**TG 22:6_42:4**

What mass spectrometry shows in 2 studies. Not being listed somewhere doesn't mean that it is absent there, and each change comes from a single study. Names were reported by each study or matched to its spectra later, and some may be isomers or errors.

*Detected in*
  liver tumor (Mus musculus)  1 study
  mPDAC1 cells (Mus musculus)  1 study
  pancreatic cancer cells (Mus musculus)  1 study

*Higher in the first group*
  high fat diet vs control diet, both PBS injected — liver of adult male C57BL/6N mice — 15× (n=4)
  tumor vs adjacent liver, high fat diet with diethylnitrosamine — hepatocellular carcinoma tumor tissue of adult male C57BL/6N mice vs liver of adult male C57BL/6N mice — 5.1× (n=4)

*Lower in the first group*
  alpha-eleostearic acid (50 uM, 24 h) vs vehicle, in TIFM — mouse pancreatic ductal adenocarcinoma mPDAC1 cells cultured in tumor interstitial fluid medium (TIFM) — 1.6× (n=3)
  lipid-depleted vs lipid-replete serum, in RPMI — KrasG12D; Trp53-null mouse pancreatic ductal adenocarcinoma cells (mPDAC1) cultured in RPMI-1640 — quantified only in RPMI lipid replete (n=3)
  lipid-depleted vs lipid-replete serum, in TIFM — KrasG12D; Trp53-null mouse pancreatic ductal adenocarcinoma cells (mPDAC1) cultured in TIFM — 34× (n=3)
  lipid-depleted vs lipid-replete serum, in TIFM + arginine — KrasG12D; Trp53-null mouse pancreatic ductal adenocarcinoma cells (mPDAC1) cultured in TIFM supplemented with 1.149 mM arginine — 9.4× (n=3)
  arginine supplementation (1.149 mM) vs none, in TIFM with lipid-replete serum — KrasG12D; Trp53-null mouse pancreatic ductal adenocarcinoma cells (mPDAC1) cultured in TIFM supplemented with 1.149 mM arginine vs KrasG12D; Trp53-null mouse pancreatic ductal adenocarcinoma cells (mPDAC1) cultured in TIFM — 1.8× (n=3)